== BETAC-AD, Beta-adaptin-like protein C, Arabidopsis thaliana ==

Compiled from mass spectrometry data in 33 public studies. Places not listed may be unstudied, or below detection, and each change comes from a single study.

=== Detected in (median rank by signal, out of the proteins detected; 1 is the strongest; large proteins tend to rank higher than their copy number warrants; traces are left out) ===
  leaf epidermis | rank 450 of 3700 (1 study)
  cell suspension culture | rank 820 of 4800 (1 study)
  leaf epidermis (Arabidopsis thaliana with Fusarium graminearum) | rank 750 of 3600 (1 study)
  whole plant | rank 1200 of 4600 (5 studies, 1000 to 7200)
  seed | rank 1800 of 7800 (1 study)
  cultured cells | rank 1500 of 5100 (2 studies, 750 to 2200)
  root | rank 1700 of 5700 (6 studies, 460 to 4300)
  shoot | rank 1900 of 5200 (4 studies, 990 to 3900)
  dry seed | rank 1600 of 2800 (1 study)
  seedling | rank 2600 of 5600 (6 studies, 1700 to 3500)
  leaf | rank 2000 of 3100 (3 studies, 1400 to 2100)
  rosette | rank 2600 of 4000 (2 studies, 1400 to 3800)

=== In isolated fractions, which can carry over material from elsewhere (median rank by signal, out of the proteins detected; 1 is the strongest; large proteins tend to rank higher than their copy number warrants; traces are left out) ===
  cultured cells, clathrin-coated vesicles | rank 50 of 3400 (1 study)

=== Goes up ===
  leaves of 28-day-old Arabidopsis thaliana plants | pNHP1 line vs wild type | 2.1x (n=3)
  leaves of 28-day-old Arabidopsis thaliana plants | pNHP2 line vs wild type | 2.1x (n=3)
  seedlings of Arabidopsis thaliana Col-0 | 150 mM NaCl for 2 days vs untreated, in Col-0 | 1.9x (n=3)
  shoots of Arabidopsis thaliana seedlings | 48 h phosphate resupply vs continued phosphate starvation | 1.9x (n=4)
  Arabidopsis thaliana plants | nitrogen starvation vs control with nitrogen, in atg5 knockout | 2.9x (n=4)

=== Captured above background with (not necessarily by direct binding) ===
  anti-GFP pull-downs from 5-day-old Arabidopsis thaliana seedlings | TML-GFP pull-down vs Col-0 control pull-down | 7.1x (n=3)
  anti-GFP pull-downs from 5-day-old Arabidopsis thaliana seedlings | TML-AP-2μ-linker-GFP pull-down vs Col-0 control pull-down | 2.4x (n=3)